**At3g03590, SWIB/MDM2 domain superfamily protein in Arabidopsis thaliana**

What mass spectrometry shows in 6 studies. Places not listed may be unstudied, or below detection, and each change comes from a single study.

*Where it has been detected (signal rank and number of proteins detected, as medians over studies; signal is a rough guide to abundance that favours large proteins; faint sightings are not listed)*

  dry seed	rank 870 of 2800 (1 study)
  cell suspension culture	rank 2700 of 4800 (1 study)
  seedling	rank 2700 of 4700 (2 studies, 1700 to 3700)

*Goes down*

  24 h white light vs 0 h (etiolated) [whole seedlings of Arabidopsis thaliana Col-0 grown 3 days in the dark]: 1.7x (n=3)
  72 h white light vs 0 h (etiolated) [whole seedlings of Arabidopsis thaliana Col-0 grown 3 days in the dark]: 3.2x (n=3)
  96 h white light vs 0 h (etiolated) [whole seedlings of Arabidopsis thaliana Col-0 grown 3 days in the dark]: 3.6x (n=3)
  carbon starvation vs control with carbon, in atg8 nine-gene mutant [Arabidopsis thaliana plants]: quantified only in atg8 control (n=4)